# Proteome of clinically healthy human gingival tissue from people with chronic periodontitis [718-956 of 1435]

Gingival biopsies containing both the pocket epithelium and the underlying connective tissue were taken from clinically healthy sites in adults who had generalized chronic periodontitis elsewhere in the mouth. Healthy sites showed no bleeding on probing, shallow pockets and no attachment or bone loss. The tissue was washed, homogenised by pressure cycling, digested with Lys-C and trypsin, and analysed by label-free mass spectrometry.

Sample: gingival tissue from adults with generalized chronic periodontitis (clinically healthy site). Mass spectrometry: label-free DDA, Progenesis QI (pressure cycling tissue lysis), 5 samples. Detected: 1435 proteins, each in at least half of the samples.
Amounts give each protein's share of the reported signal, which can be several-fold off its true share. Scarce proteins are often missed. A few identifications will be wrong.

718. Carbonyl reductase [NADPH] 3 (CBR3) [O75828] — 69 ppm
719. Ubiquitin carboxyl-terminal hydrolase 14 (USP14) [P54578] — 69 ppm
720. Small nuclear ribonucleoprotein Sm D1 (SNRPD1) [P62314] — 69 ppm
721. Keratin, type I cytoskeletal 24 (KRT24) [Q2M2I5] — 69 ppm
722. Protein TFG (TFG) [Q92734] — 68 ppm
723. Proteasome subunit alpha type-6 (PSMA6) [P60900] — 68 ppm
724. Ran-specific GTPase-activating protein (RANBP1) [P43487] — 67 ppm
725. Apoptosis inhibitor 5 (API5) [Q9BZZ5] — 67 ppm
726. 26S proteasome regulatory subunit 10B (PSMC6) [P62333] — 67 ppm
727. Glutaredoxin-3 (GLRX3) [O76003] — 67 ppm
728. Lamin-B2 (LMNB2) [Q03252] — 67 ppm
729. 28 kDa heat- and acid-stable phosphoprotein (PDAP1) [Q13442] — 67 ppm
730. Small nuclear ribonucleoprotein F (SNRPF) [P62306] — 67 ppm
731. Translocon-associated protein subunit delta (SSR4) [P51571] — 66 ppm
732. 26S proteasome regulatory subunit 4 (PSMC1) [P62191] — 66 ppm
733. V-type proton ATPase subunit B, brain isoform (ATP6V1B2/ATP6V1B1) [P21281] — 66 ppm
734. Transformer-2 protein homolog beta (TRA2B) [P62995] — 65 ppm
735. Nucleosome assembly protein 1-like 4 (NAP1L4) [Q99733] — 65 ppm
736. Succinate dehydrogenase [ubiquinone] flavoprotein subunit, mitochondrial (SDHA) [P31040] — 65 ppm
737. Plasma protease C1 inhibitor (SERPING1) [P05155] — 65 ppm
738. Sarcoplasmic/endoplasmic reticulum calcium ATPase 2 (ATP2A2/ATP2A1) [P16615] — 65 ppm
739. Biliverdin reductase A (BLVRA) [P53004] — 64 ppm
740. Glutaredoxin-1 (GLRX) [P35754] — 64 ppm
741. Eukaryotic translation initiation factor 2 subunit 3B (EIF2S3B/EIF2S3) [Q2VIR3] — 63 ppm
742. Probable ATP-dependent RNA helicase DDX17 (DDX17) [Q92841] — 63 ppm
743. Eukaryotic peptide chain release factor subunit 1 (ETF1) [P62495] — 63 ppm
744. Sodium/potassium-transporting ATPase subunit beta-3 (ATP1B3) [P54709] — 63 ppm
745. Golgi reassembly-stacking protein 2 (GORASP2) [Q9H8Y8] — 62 ppm
746. Gamma-interferon-inducible protein 16 (IFI16) [Q16666] — 62 ppm
747. S-phase kinase-associated protein 1 (SKP1) [P63208] — 62 ppm
748. S-formylglutathione hydrolase (ESD) [P10768] — 62 ppm
749. Dipeptidyl peptidase 3 (DPP3) [Q9NY33] — 62 ppm
750. Spectrin beta chain, non-erythrocytic 2 (SPTBN2) [O15020] — 62 ppm
751. Far upstream element-binding protein 1 (FUBP1/FUBP3) [Q96AE4] — 61 ppm
752. Ubiquitin-conjugating enzyme E2 variant 1 (UBE2V1) [Q13404] — 61 ppm
753. Proteasome subunit alpha type-1 (PSMA1) [P25786] — 61 ppm
754. Cullin-associated NEDD8-dissociated protein 1 (CAND1/CAND2) [Q86VP6] — 61 ppm
755. D-3-phosphoglycerate dehydrogenase (PHGDH) [O43175] — 61 ppm
756. Aspartate--tRNA ligase, cytoplasmic (DARS1) [P14868] — 61 ppm
757. Coatomer subunit gamma-1 (COPG1/COPG2) [Q9Y678] — 60 ppm
758. Visinin-like protein 1 (VSNL1) [P62760] — 60 ppm
759. UPF0568 protein C14orf166 (C14orf166) [CN166_HUMAN] — 60 ppm
760. Spectrin beta chain, erythrocytic (SPTB) [P11277] — 60 ppm
761. Guanine nucleotide-binding protein G(I)/G(S)/G(O) subunit gamma-12 (GNG12) [Q9UBI6] — 59 ppm
762. Vigilin (HDLBP) [Q00341] — 59 ppm
763. Clathrin light chain B (CLTB) [P09497] — 59 ppm
764. Delta-aminolevulinic acid dehydratase (ALAD) [P13716] — 59 ppm
765. Small ribosomal subunit protein uS17 (RPS11) [P62280] — 59 ppm
766. Isoleucine--tRNA ligase, cytoplasmic (IARS1) [P41252] — 59 ppm
767. cAMP-dependent protein kinase type II-alpha regulatory subunit (PRKAR2A) [P13861] — 59 ppm
768. Programmed cell death protein 6 (PDCD6) [O75340] — 59 ppm
769. GDP-L-fucose synthase (GFUS) [Q13630] — 59 ppm
770. 26S proteasome non-ATPase regulatory subunit 9 (PSMD9) [O00233] — 58 ppm
771. Redox-regulatory protein FAM213A (FAM213A) [F213A_HUMAN] — 58 ppm
772. Junctional adhesion molecule A (F11R) [Q9Y624] — 58 ppm
773. Cytochrome c oxidase subunit NDUFA4 (NDUFA4) [O00483] — 58 ppm
774. Mitochondrial adenyl nucleotide antiporter SLC25A24 (SLC25A24) [Q6NUK1] — 58 ppm
775. 26S proteasome regulatory subunit 6A (PSMC3) [P17980] — 58 ppm
776. Glutathione synthetase (GSS) [P48637] — 58 ppm
777. 2-oxoglutarate dehydrogenase complex component E1 (OGDH/OGDHL) [Q02218] — 57 ppm
778. Protein canopy homolog 2 (CNPY2) [Q9Y2B0] — 57 ppm
779. Succinyl-CoA:3-ketoacid coenzyme A transferase 1, mitochondrial (OXCT1) [P55809] — 57 ppm
780. MICOS complex subunit MIC60 (IMMT) [Q16891] — 57 ppm
781. Tyrosine--tRNA ligase, cytoplasmic (YARS1) [P54577] — 57 ppm
782. Heat shock protein 75 kDa, mitochondrial (TRAP1) [Q12931] — 57 ppm
783. Cytochrome c (CYCS) [P99999] — 56 ppm
784. Eukaryotic translation initiation factor 3 subunit F (EIF3F) [O00303] — 56 ppm
785. Vacuolar protein sorting-associated protein VTA1 homolog (VTA1) [Q9NP79] — 56 ppm
786. Histone H1.0 (H1-0) [P07305] — 56 ppm
787. Integrin alpha-6 (ITGA6) [P23229] — 56 ppm
788. Eukaryotic translation initiation factor 3 subunit I (EIF3I) [Q13347] — 56 ppm
789. Small ribosomal subunit protein uS12 (RPS23) [P62266] — 56 ppm
790. Deoxynucleoside triphosphate triphosphohydrolase SAMHD1 (SAMHD1) [Q9Y3Z3] — 55 ppm
791. Gamma-glutamyl hydrolase (GGH) [Q92820] — 55 ppm
792. Lupus La protein (SSB) [P05455] — 55 ppm
793. Small ribosomal subunit protein eS28 (RPS28) [P62857] — 55 ppm
794. Ig kappa chain V-III region SIE (KV302_HUMAN) — 55 ppm
795. Ladinin-1 (LAD1) [O00515] — 55 ppm
796. Apoptosis-associated speck-like protein containing a CARD (PYCARD) [Q9ULZ3] — 54 ppm
797. Poly(U)-binding-splicing factor PUF60 (PUF60) [Q9UHX1] — 54 ppm
798. Ganglioside GM2 activator (GM2A) [P17900] — 54 ppm
799. Extended synaptotagmin-1 (ESYT1) [Q9BSJ8] — 54 ppm
800. Plasminogen activator inhibitor 2 (SERPINB2) [P05120] — 54 ppm
801. RNA-binding protein EWS (EWSR1) [Q01844] — 54 ppm
802. KH domain-containing, RNA-binding, signal transduction-associated protein 1 (KHDRBS1) [Q07666] — 54 ppm
803. Actin-related protein 2/3 complex subunit 1A (ARPC1A) [Q92747] — 54 ppm
804. Exportin-2 (CSE1L) [P55060] — 54 ppm
805. Putative heat shock protein HSP 90-beta 4 (HSP90AB4P) [Q58FF6] — 54 ppm
806. GTP:AMP phosphotransferase AK3, mitochondrial (AK3) [Q9UIJ7] — 54 ppm
807. EH domain-containing protein 2 (EHD2) [Q9NZN4] — 54 ppm
808. AP-1 complex subunit beta-1 (AP1B1) [Q10567] — 53 ppm
809. Hematopoietic lineage cell-specific protein (HCLS1) [P14317] — 53 ppm
810. Coatomer subunit delta (ARCN1) [P48444] — 53 ppm
811. 3-mercaptopyruvate sulfurtransferase (MPST) [P25325] — 53 ppm
812. F-actin-capping protein subunit alpha-2 (CAPZA2) [P47755] — 53 ppm
813. Platelet-activating factor acetylhydrolase IB subunit alpha2 (PAFAH1B2) [P68402] — 52 ppm
814. NAD(P)H-hydrate epimerase (NAXE) [Q8NCW5] — 52 ppm
815. PDZ and LIM domain protein 2 (PDLIM2) [Q96JY6] — 52 ppm
816. Trifunctional purine biosynthetic protein adenosine-3 (GART) [P22102] — 52 ppm
817. Actin-related protein 2/3 complex subunit 5-like protein (ARPC5L) [Q9BPX5] — 52 ppm
818. 26S proteasome regulatory subunit 8 (PSMC5) [P62195] — 52 ppm
819. Kininogen-1 (KNG1) [P01042] — 52 ppm
820. Cleavage and polyadenylation specificity factor subunit 5 (NUDT21) [O43809] — 51 ppm
821. THO complex subunit 4 (ALYREF) [Q86V81] — 51 ppm
822. Proliferating cell nuclear antigen (PCNA) [P12004] — 51 ppm
823. NADH dehydrogenase [ubiquinone] 1 alpha subcomplex subunit 5 (NDUFA5) [Q16718] — 50 ppm
824. Target of Myb1 membrane trafficking protein (TOM1) [O60784] — 50 ppm
825. Platelet-activating factor acetylhydrolase IB subunit beta (PAFAH1B1) [P43034] — 50 ppm
826. Cadherin-13 (CDH13) [P55290] — 50 ppm
827. UMP-CMP kinase (CMPK1) [P30085] — 50 ppm
828. Sorcin (SRI) [P30626] — 49 ppm
829. Coatomer subunit alpha (COPA) [P53621] — 49 ppm
830. 14-3-3 protein eta (YWHAH) [Q04917] — 49 ppm
831. cAMP-dependent protein kinase type I-alpha regulatory subunit (PRKAR1A) [P10644] — 49 ppm
832. Signal transducer and activator of transcription 3 (STAT3) [P40763] — 49 ppm
833. Galectin-3-binding protein (LGALS3BP) [Q08380] — 49 ppm
834. CD109 antigen (CD109) [Q6YHK3] — 49 ppm
835. Protein dpy-30 homolog (DPY30) [Q9C005] — 49 ppm
836. Large ribosomal subunit protein eL20 (RPL18A) [Q02543] — 49 ppm
837. Ras-related C3 botulinum toxin substrate 2 (RAC2) [P15153] — 49 ppm
838. Mitochondrial 2-oxoglutarate/malate carrier protein (SLC25A11) [Q02978] — 48 ppm
839. Probable ATP-dependent RNA helicase DDX6 (DDX6) [P26196] — 48 ppm
840. Rho-related GTP-binding protein RhoG (RHOG) [P84095] — 48 ppm
841. Ig kappa chain V-II region RPMI 6410 (KV206_HUMAN) — 48 ppm
842. Eukaryotic translation initiation factor 4B (EIF4B) [P23588] — 48 ppm
843. RNA-splicing ligase RtcB homolog (RTCB) [Q9Y3I0] — 48 ppm
844. Membrane-associated progesterone receptor component 2 (PGRMC2) [O15173] — 48 ppm
845. Large ribosomal subunit protein eL28 (RPL28) [P46779] — 48 ppm
846. UTP--glucose-1-phosphate uridylyltransferase (UGP2) [Q16851] — 48 ppm
847. Keratin, type II cytoskeletal 80 (KRT80) [Q6KB66] — 47 ppm
848. NADH dehydrogenase [ubiquinone] iron-sulfur protein 3, mitochondrial (NDUFS3) [O75489] — 47 ppm
849. RuvB-like 1 (RUVBL1) [Q9Y265] — 47 ppm
850. Aldehyde dehydrogenase 1A1 (ALDH1A1) [P00352] — 47 ppm
851. DNA-dependent protein kinase catalytic subunit (PRKDC) [P78527] — 47 ppm
852. Calumenin (CALU) [O43852] — 46 ppm
853. Dehydrogenase/reductase SDR family member 1 (DHRS1) [Q96LJ7] — 46 ppm
854. Serpin B4 (SERPINB4) [P48594] — 46 ppm
855. Vesicle-associated membrane protein-associated protein A (VAPA) [Q9P0L0] — 46 ppm
856. Hemoglobin subunit gamma-1 (HBG1/HBG2) [P69891] — 46 ppm
857. Eukaryotic translation initiation factor 3 subunit G (EIF3G) [O75821] — 46 ppm
858. Adenosine kinase (ADK) [P55263] — 46 ppm
859. Fibulin-1 (FBLN1) [P23142] — 46 ppm
860. Ig kappa chain V-I region AG (KV101_HUMAN) — 46 ppm
861. Valine--tRNA ligase (VARS1) [P26640] — 46 ppm
862. RNA-binding protein Raly (RALY) [Q9UKM9] — 45 ppm
863. Acidic leucine-rich nuclear phosphoprotein 32 family member A (ANP32A) [P39687] — 45 ppm
864. Osteoclast-stimulating factor 1 (OSTF1) [Q92882] — 45 ppm
865. L-xylulose reductase (DCXR) [Q7Z4W1] — 45 ppm
866. Angiotensinogen (AGT) [P01019] — 45 ppm
867. ADP-ribosylation factor 6 (ARF6) [P62330] — 45 ppm
868. Translocon-associated protein subunit alpha (SSR1) [P43307] — 45 ppm
869. Alpha-1-antichymotrypsin (SERPINA3) [P01011] — 45 ppm
870. Isocitrate dehydrogenase [NAD] subunit alpha, mitochondrial (IDH3A) [P50213] — 45 ppm
871. Small nuclear ribonucleoprotein Sm D2 (SNRPD2) [P62316] — 45 ppm
872. Sec1 family domain-containing protein 1 (SCFD1) [Q8WVM8] — 45 ppm
873. Prenylcysteine oxidase 1 (PCYOX1) [Q9UHG3] — 44 ppm
874. Glutathione peroxidase 3 (GPX3) [P22352] — 44 ppm
875. Phosphatidylinositol transfer protein alpha isoform (PITPNA) [Q00169] — 44 ppm
876. Vesicle-associated membrane protein 3 (VAMP3) [Q15836] — 44 ppm
877. Copine-3 (CPNE3/CPNE4/CPNE7/…) [O75131] — 44 ppm
878. Transmembrane emp24 domain-containing protein 10 (TMED10) [P49755] — 44 ppm
879. Coatomer subunit beta (COPB1) [P53618] — 44 ppm
880. Glutamine--tRNA ligase (QARS1) [P47897] — 44 ppm
881. Kinesin-1 heavy chain (KIF5B/KIF5A/KIF5C) [P33176] — 44 ppm
882. Methionine aminopeptidase 2 (METAP2) [P50579] — 44 ppm
883. Peptidyl-prolyl cis-trans isomerase FKBP4 (FKBP4) [Q02790] — 44 ppm
884. Myeloid-derived growth factor (MYDGF) [Q969H8] — 43 ppm
885. Dihydropyrimidinase-related protein 3 (DPYSL3) [Q14195] — 43 ppm
886. Vacuolar protein sorting-associated protein 29 (VPS29) [Q9UBQ0] — 43 ppm
887. Glutathione reductase, mitochondrial (GSR) [P00390] — 43 ppm
888. Laminin subunit gamma-1 (LAMC1) [P11047] — 43 ppm
889. DNA damage-binding protein 1 (DDB1) [Q16531] — 43 ppm
890. Kallikrein-10 (KLK10) [O43240] — 43 ppm
891. 26S proteasome non-ATPase regulatory subunit 11 (PSMD11) [O00231] — 43 ppm
892. ELAV-like protein 1 (ELAVL1/ELAVL2/ELAVL4) [Q15717] — 42 ppm
893. PRA1 family protein 3 (ARL6IP5) [O75915] — 42 ppm
894. Afamin (AFM) [P43652] — 42 ppm
895. Absent in melanoma 1 protein (AIM1) [AIM1_HUMAN] — 42 ppm
896. Collagen alpha-1(XVII) chain (COL17A1) [Q9UMD9] — 42 ppm
897. Thrombospondin-1 (THBS1/THBS2) [P07996] — 42 ppm
898. Integrin beta-1 (ITGB1) [P05556] — 42 ppm
899. Serine-threonine kinase receptor-associated protein (STRAP) [Q9Y3F4] — 42 ppm
900. Calcium-activated chloride channel regulator 4 (CLCA4) [Q14CN2] — 42 ppm
901. Glyoxalase domain-containing protein 4 (GLOD4) [Q9HC38] — 42 ppm
902. Inosine-5'-monophosphate dehydrogenase 2 (IMPDH2) [P12268] — 41 ppm
903. Cytoplasmic aconitate hydratase (ACO1) [ACOC_HUMAN] — 41 ppm
904. Ras-related protein Rab-5A (RAB5A) [P20339] — 41 ppm
905. Proteasome subunit beta type-2 (PSMB2) [P49721] — 41 ppm
906. Non-selective voltage-gated ion channel VDAC3 (VDAC3) [Q9Y277] — 41 ppm
907. Tetranectin (CLEC3B) [P05452] — 41 ppm
908. Protein phosphatase 1 regulatory subunit 14B (PPP1R14B) [Q96C90] — 40 ppm
909. Peroxiredoxin-4 (PRDX4) [Q13162] — 40 ppm
910. Complement C1q subcomponent subunit C (C1QC) [P02747] — 40 ppm
911. RNA-binding protein 14 (RBM14) [Q96PK6] — 40 ppm
912. Acyl-protein thioesterase 1 (LYPLA1) [O75608] — 40 ppm
913. LIM domain and actin-binding protein 1 (LIMA1) [Q9UHB6] — 40 ppm
914. Glycogen phosphorylase, brain form (PYGB) [P11216] — 40 ppm
915. 26S proteasome non-ATPase regulatory subunit 13 (PSMD13) [Q9UNM6] — 40 ppm
916. Chromobox protein homolog 3 (CBX3) [Q13185] — 40 ppm
917. High mobility group protein B2 (HMGB2) [P26583] — 40 ppm
918. Nuclear mitotic apparatus protein 1 (NUMA1) [Q14980] — 39 ppm
919. Atlastin-3 (ATL3) [Q6DD88] — 39 ppm
920. Polypyrimidine tract-binding protein 3 (PTBP3) [O95758] — 39 ppm
921. BAR/IMD domain-containing adapter protein 2 (BAIAP2) [Q9UQB8] — 39 ppm
922. Nuclear transport factor 2 (NUTF2) [P61970] — 39 ppm
923. Prolyl endopeptidase (PREP) [P48147] — 38 ppm
924. Splicing factor 3A subunit 1 (SF3A1) [Q15459] — 38 ppm
925. Vacuolar protein sorting-associated protein 4B (VPS4B/FIGNL1/VPS4A) [O75351] — 38 ppm
926. Procollagen C-endopeptidase enhancer 1 (PCOLCE) [Q15113] — 38 ppm
927. Myoferlin (MYOF) [Q9NZM1] — 38 ppm
928. Leucine-rich repeat-containing protein 59 (LRRC59) [Q96AG4] — 38 ppm
929. Dynactin subunit 1 (DCTN1) [Q14203] — 38 ppm
930. Splicing factor 3A subunit 3 (SF3A3) [Q12874] — 38 ppm
931. Calpain small subunit 2 (CAPNS2) [Q96L46] — 38 ppm
932. Peptidyl-prolyl cis-trans isomerase FKBP10 (FKBP10) [Q96AY3] — 37 ppm
933. Hydroxysteroid dehydrogenase-like protein 2 (HSDL2) [Q6YN16] — 37 ppm
934. Toll-interacting protein (TOLLIP) [Q9H0E2] — 37 ppm
935. Complement C1q subcomponent subunit B (C1QB) [P02746] — 37 ppm
936. Vacuolar protein sorting-associated protein 26A (VPS26A) [O75436] — 37 ppm
937. Extracellular matrix protein 1 (ECM1) [Q16610] — 37 ppm
938. Bifunctional glutamate/proline--tRNA ligase (EPRS1) [P07814] — 37 ppm
939. Serine protease inhibitor Kazal-type 5 (SPINK5) [Q9NQ38] — 37 ppm
940. Protein 4.2 (EPB42) [P16452] — 37 ppm
941. Splicing factor U2AF 35 kDa subunit (U2AF1) [Q01081] — 37 ppm
942. Serine/threonine-protein kinase PAK 2 (PAK2) [Q13177] — 37 ppm
943. Exportin-1 (XPO1) [O14980] — 37 ppm
944. Ribosomal protein eL22-like (RPL22L1) [Q6P5R6] — 37 ppm
945. Peptidyl-prolyl cis-trans isomerase FKBP3 (FKBP3) [Q00688] — 36 ppm
946. Enhancer of rudimentary homolog (ERH) [P84090] — 36 ppm
947. Solute carrier family 2, facilitated glucose transporter member 1 (SLC2A1) [P11166] — 36 ppm
948. Catechol O-methyltransferase (COMT) [P21964] — 36 ppm
949. Multifunctional protein CAD (CAD) [P27708] — 36 ppm
950. Alpha-adducin (ADD1) [P35611] — 36 ppm
951. Programmed cell death protein 4 (PDCD4) [Q53EL6] — 36 ppm
952. NADH dehydrogenase [ubiquinone] flavoprotein 2, mitochondrial (NDUFV2) [P19404] — 36 ppm
953. Transformer-2 protein homolog alpha (TRA2A) [Q13595] — 36 ppm
954. Protein-L-isoaspartate(D-aspartate) O-methyltransferase (PCMT1) [P22061] — 36 ppm
955. Complement component C9 (C9) [P02748] — 36 ppm
956. Leucine-rich PPR motif-containing protein, mitochondrial (LRPPRC) [P42704] — 36 ppm